# Leishmania donovani LDBPK_353930 (Calmodulin-like protein)

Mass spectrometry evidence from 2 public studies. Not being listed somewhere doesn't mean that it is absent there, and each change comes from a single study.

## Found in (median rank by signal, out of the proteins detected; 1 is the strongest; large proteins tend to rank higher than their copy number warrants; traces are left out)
• axenic amastigotes: no. 440 of 2500 (1 study)
• cultured cells: no. 1200 of 5800 (2 studies, 1000 to 1500)

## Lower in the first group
• Leishmania donovani spermidine synthase deletion (del-spdsyn) promastigotes; 48 h spermidine starvation vs spermidine-supplemented 0 h: 1.4x (n=3)